== Trypanosoma cruzi Tc00.1047053504001.20, DNA/RNA-binding protein Alba-like domain-containing protein ==

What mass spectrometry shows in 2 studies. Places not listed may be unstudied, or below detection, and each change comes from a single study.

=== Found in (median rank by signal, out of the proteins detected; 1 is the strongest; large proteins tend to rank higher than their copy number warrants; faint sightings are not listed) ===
cultured cells [rank 96 of 1900 (1 study)]
amastigotes [rank 170 of 4700 (1 study)]
trypomastigotes [rank 180 of 3400 (1 study)]
cultured cells [rank 140 of 1900 (1 study)]
epimastigotes [rank 380 of 7500 (1 study)]